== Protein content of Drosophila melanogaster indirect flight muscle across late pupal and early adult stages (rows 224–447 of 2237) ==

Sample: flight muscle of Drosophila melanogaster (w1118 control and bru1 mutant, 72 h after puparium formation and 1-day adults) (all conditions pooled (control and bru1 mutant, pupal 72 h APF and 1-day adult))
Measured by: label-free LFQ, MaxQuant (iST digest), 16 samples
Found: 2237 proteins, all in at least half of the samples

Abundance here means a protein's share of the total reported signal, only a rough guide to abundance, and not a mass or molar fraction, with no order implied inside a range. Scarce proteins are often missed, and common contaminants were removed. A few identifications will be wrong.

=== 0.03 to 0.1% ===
Acsl (Acyl-CoA synthetase long-chain, isoform J)
Akap200 (A kinase anchor protein 200, isoform D)
Amph (Endophilin-A)
AnxB9 (Annexin B9)
awd (Nucleoside diphosphate kinase)
bor (ATPase family AAA domain-containing protein 3A homolog)
Bsg (Basigin, isoform G)
Cam (Calmodulin)
CG17926 (Uncharacterized protein, isoform H)
CG45076 (Uncharacterized protein CG45076)
Chc (Clathrin heavy chain)
Chchd3 (Coiled-coil-helix-coiled-coil-helix domain containing 3)
Cndp2 (Carnosine dipeptidase 2, isoform A)
COX7A (Cytochrome c oxidase subunit 7A, mitochondrial)
COX7B (RH19679p)
Cpr64Aa (Cuticular protein 64Aa)
CRAT (Carnitine O-Acetyl-Transferase, isoform E)
CtsL1 (Cathepsin L1)
Cyp1 (Peptidyl-prolyl cis-trans isomerase)
Dmel\CG10527 (Farnesoic acid O-methyl transferase domain-containing protein)
Dmel\CG11835 (Transcription factor BTF3)
Dmel\CG1236 (Glyoxylate reductase/hydroxypyruvate reductase)
Dmel\CG13220 (GEO09659p1)
Dmel\CG2852 (Peptidyl-prolyl cis-trans isomerase)
Dmel\CG31075 (Uncharacterized protein, isoform A)
Dmel\CG44245 (Uncharacterized protein, isoform A)
Dmel\CG5903 (MICOS complex subunit)
Dp1 (Dodeca-satellite-binding protein 1, isoform A)
Echs1 (Enoyl-CoA hydratase, short chain 1, isoform A)
eEF1delta (Probable elongation factor 1-delta)
eIF4A (Eukaryotic initiation factor 4A)
Etf-QO (Electron transfer flavoprotein-ubiquinone oxidoreductase)
fax (Failed axon connections)
FeCh (Ferrochelatase, mitochondrial)
Fer2LCH (Ferritin light chain)
Gapdh1 (Glyceraldehyde-3-phosphate dehydrogenase 1)
Gdi (Rab GDP dissociation inhibitor)
GH07925p (Short/branched chain specific acyl-CoA dehydrogenase, mitochondrial)
GluProRS (Bifunctional glutamate/proline--tRNA ligase)
Hsdl2 (Hydroxysteroid dehydrogenase-like protein 2)
Hsp27 (Heat shock protein 27)
HspB8 (RE23625p)
Idgf4 (Chitinase-like protein Idgf4)
l(2)efl (Protein lethal(2)essential for life)
LamC (Lamin-C)
Ldh (L-lactate dehydrogenase)
LManII (Alpha-mannosidase)
Lmpt (Limpet, isoform K)
lost (LD30155p)
Mdh1 (Malate dehydrogenase)
Men (Malic enzyme)
Men-b (Malic enzyme)
Mfe2 (Peroxisomal multifunctional enzyme type 2)
Mpcp2 (Phosphate carrier protein, mitochondrial)
mRpL37 (Large ribosomal subunit protein mL37)
mRpS22 (GH07821p)
mRpS30 (GH05406p)
mt:ATPase8 (ATP synthase protein 8)
mt:Cyt-b (Cytochrome b)
ND-13A (NADH dehydrogenase [ubiquinone] iron-sulfur protein 6, mitochondrial)
ND-20 (Probable NADH dehydrogenase [ubiquinone] iron-sulfur protein 7, mitochondrial)
ND-B12 (Complex I-B12)
ND-B14 (Complex I-B14)
ND-B14.5B (NADH dehydrogenase [ubiquinone] 1 subunit C2)
Nplp2 (Neuropeptide-like 2)
Nrg (Neuroglian)
Opa1 (Dynamin-like 120 kDa protein, form S1)
pAbp (Polyadenylate-binding protein)
Pepck2 (Phosphoenolpyruvate carboxykinase (GTP))
Pfk (ATP-dependent 6-phosphofructokinase)
Pgm1 (Phosphoglucomutase 1)
Prx2 (Peroxiredoxin 2)
Ptcd3 (Small ribosomal subunit protein mS39)
Reg-2 (Rhythmically expressed gene 2 protein)
Roe1 (GrpE protein homolog, mitochondrial)
RpL13A (Large ribosomal subunit protein uL13)
RpL14 (Large ribosomal subunit protein eL14)
RpL18A (Large ribosomal subunit protein eL20)
RpL19 (Large ribosomal subunit protein eL19)
RpL21 (60S ribosomal protein L21)
RpL22 (Large ribosomal subunit protein eL22)
RpL23 (Large ribosomal subunit protein uL14)
RpL23A (FI01658p)
RpL27A (Large ribosomal subunit protein uL15)
RpL28 (Large ribosomal subunit protein eL28)
RpL36 (Large ribosomal subunit protein eL36)
RpL5 (Large ribosomal subunit protein uL18)
RpL7 (Large ribosomal subunit protein uL30)
RpL7A (Large ribosomal subunit protein eL8)
RpL8 (Large ribosomal subunit protein uL2)
RpLP2 (Large ribosomal subunit protein P2)
RpS12 (Small ribosomal subunit protein eS12)
RpS14b/RpS14a (Small ribosomal subunit protein uS11B)
RpS15 (40S ribosomal protein S15)
RpS15Aa (Small ribosomal subunit protein uS8A)
RpS16 (Small ribosomal subunit protein uS9)
RpS28b (Small ribosomal subunit protein eS28)
RpS5a (Small ribosomal subunit protein uS7A)
RpS6 (Small ribosomal subunit protein eS6)
RpS9 (Small ribosomal subunit protein uS4)
Scp1 (GH15296p)
ScpX (Non-specific lipid-transfer protein)
ScsbetaG (Succinate--CoA ligase)
SdhC (Succinate dehydrogenase cytochrome b560 subunit, mitochondrial)
Shmt (Serine hydroxymethyltransferase)
Tctp (Translationally-controlled tumor protein homolog)
TER94 (Transitional endoplasmic reticulum ATPase TER94)
Tmem214 (AT01533p)
Tom40 (Mitochondrial import receptor subunit TOM40 homolog 1)
TpnC47D (Troponin C, isoform 2)
TpnC73F (Troponin C, isoform 3)
Tps1 (BcDNA.GH08860)
Trap1 (Heat shock protein 75 kDa, mitochondrial)
trol (Terribly reduced optic lobes, isoform AT)
tsr (Cofilin/actin-depolymerizing factor homolog)
ttm50 (Mitochondrial import inner membrane translocase subunit TIM50-C)
Uba1 (Ubiquitin-activating enzyme E1)
UGP (UTP--glucose-1-phosphate uridylyltransferase)
UQCR-11 (Cytochrome b-c1 complex subunit 6)
Vha55 (V-type proton ATPase subunit B)
Vha68-2 (V-type proton ATPase catalytic subunit A isoform 2)
Zasp66 (GH19182p)
Zasp67 (Z band alternatively spliced PDZ-motif protein 67, isoform G)

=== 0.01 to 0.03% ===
AcCoAS (Acetyl-coenzyme A synthetase)
ACSL1 (Long-chain-fatty-acid--CoA ligase)
AGBE (1,4-alpha-glucan branching enzyme)
Aldh-III (Aldehyde dehydrogenase)
Aldh7A1 (Aldehyde dehydrogenase 7 family member A1)
alt (Aluminum tubes, isoform G)
anon-EST:Posey214 (Complex I-9kD)
anon-WO02059370.13 (Carboxypeptidase)
Ar1 (Aldo-keto reductase 1B)
AspRS (Aspartate--tRNA ligase, cytoplasmic)
CCT6 (Chaperonin containing TCP1 subunit 6)
CCT7 (T-complex protein 1 subunit eta)
CCT8 (CCT-theta)
CG117799 (Mitochondrial import inner membrane translocase subunit TIM44)
CG5364 (Dolichyl-diphosphooligosaccharide--protein glycosyltransferase subunit 1)
chic (Profilin)
cib (Ciboulot, isoform A)
Cnx99A (Calnexin 99A, isoform A)
Coprox (Oxygen-dependent coproporphyrinogen-III oxidase)
cora (Protein 4.1 homolog)
coro (Coronin)
Dip-B (Dipeptidase B, isoform A)
Dmel\CG11151 (GEO07753p1)
Dmel\CG11771 (LD37516p)
Dmel\CG13850 (GH07286p)
Dmel\CG1648 (GH20817p)
Dmel\CG3999 (Glycine cleavage system P protein)
Dmel\CG4239 (GH25683p)
Dmel\CG5171 (Trehalose 6-phosphate phosphatase)
Dmel\CG8778 (SD19268p)
DppIII (Dipeptidyl peptidase 3)
Droj2 (DnaJ-like-2, isoform A)
Egm (Complex I assembly factor Egm, mitochondrial)
eIF3a (Eukaryotic translation initiation factor 3 subunit A)
eIF4G1 (Eukaryotic translation initiation factor 4G1, isoform A)
GRP170 (EG:25E8.1 protein)
Gs2 (Glutamine synthetase 2 cytoplasmic)
GstD1 (Glutathione S-transferase D1)
GstE12 (Glutathione S transferase E12, isoform A)
His2A (Histone H2A)
His2Av (Histone H2A.v)
His3 (Histone H3)
Hsc70Cb (Hsc70Cb, isoform A)
Hsp22 (Heat shock protein 22)
hts (Hu li tai shao, isoform Q)
Karybeta3 (FI07923p)
LanA (Laminin subunit alpha)
LanB2 (Laminin subunit gamma-1)
LD24471 (LD24471p)
Letm1 (Mitochondrial proton/calcium exchanger protein)
Lon (Lon protease homolog, mitochondrial)
Mal-A5 (alpha-glucosidase)
mEFTs (Elongation factor Ts, mitochondrial)
Mical ([F-actin]-monooxygenase Mical)
mRpL3 (Mitochondrial ribosomal protein L3)
mRpL44 (Mitochondrial ribosomal protein L44)
mRpS29 (Small ribosomal subunit protein mS29)
Mtch (LD43650p)
Nacalpha (Nascent polypeptide-associated complex subunit alpha)
ND-15 (Complex I-15 kDa)
ND-ACP (Acyl carrier protein, mitochondrial)
ND-B14.7 (Complex I-B14.7)
ND-MWFE (Complex I-MWFE)
Nfs1 (Cysteine desulfurase, mitochondrial)
NP15.6 (Complex I-ESSS)
Nurf-38 (Inorganic pyrophosphatase)
Paics (Bifunctional phosphoribosylaminoimidazole carboxylase/phosphoribosylaminoimidazole succinocarboxamide synthetase)
Past1 (EH domain containing protein)
Pp2A-29B (Serine/threonine-protein phosphatase PP2A 65 kDa regulatory subunit)
Psa (Puromycin-sensitive aminopeptidase)
pug (C-1-tetrahydrofolate synthase, cytoplasmic)
Rab1 (FI01544p)
Rab11 (Rab11)
rhea (Rhea, isoform H)
RpL11 (Large ribosomal subunit protein uL5)
RpL15 (Large ribosomal subunit protein eL15)
RpL18 (Large ribosomal subunit protein eL18)
RpL24 (Large ribosomal subunit protein eL24)
RpL26 (GEO07453p1)
RpL27 (60S ribosomal protein L27)
RpL35A (60S ribosomal protein L35a)
RpL9 (Large ribosomal subunit protein uL6)
Rpn1 (26S proteasome non-ATPase regulatory subunit 2)
Rpn2 (26S proteasome non-ATPase regulatory subunit 1)
RpS13 (Small ribosomal subunit protein uS15)
RpS17 (Small ribosomal subunit protein eS17)
RpS20 (Small ribosomal subunit protein uS10)
RpS24 (40S ribosomal protein S24)
Sap-r (BcDNA.GH08312)
Sar1 (small monomeric GTPase)
scf (Reticulocalbin-3)
sea (Citrate transport protein)
Sec61alpha (DSec61alpha)
shot (Short stop, isoform H)
Sod1 (Superoxide dismutase [Cu-Zn])
sun (Protein stunted)
tmod (Tropomodulin, isoform R)
Tom20 (LD34461p)
Vap33 (VAMP-associated protein 33kDa, isoform A)
Vha26 (V-type proton ATPase subunit E)
Vinc (Vinculin)